**Negative-mode plasma lipids in non-ICU COVID-19 patients versus SARS-CoV-2-negative patients**

Plasma was collected at study entry from hospital-presenting adults with PCR-confirmed COVID-19 who were not admitted to intensive care, and from adults who presented similarly but tested negative. Lipids were isolated by solid-phase extraction and measured by reversed-phase LC-MS in negative ion mode.

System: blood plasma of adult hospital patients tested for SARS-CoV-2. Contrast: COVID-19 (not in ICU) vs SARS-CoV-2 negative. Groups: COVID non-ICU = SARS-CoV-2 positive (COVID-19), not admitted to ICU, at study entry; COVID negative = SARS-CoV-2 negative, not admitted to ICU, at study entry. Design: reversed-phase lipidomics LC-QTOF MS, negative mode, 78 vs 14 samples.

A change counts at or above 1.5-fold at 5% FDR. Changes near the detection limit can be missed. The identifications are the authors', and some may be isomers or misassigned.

Of 136 compounds tested, none was higher and 1 lower in “COVID non-ICU” than in “COVID negative”.

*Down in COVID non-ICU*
compound	factor	consistent_replicates
PC 14:0_18:2	1.9-fold	63/78

One lipid stands out: a phosphatidylcholine with myristic and linoleic acid chains, which is lower in COVID-19. The comparison group consists of ill hospital patients rather than healthy controls.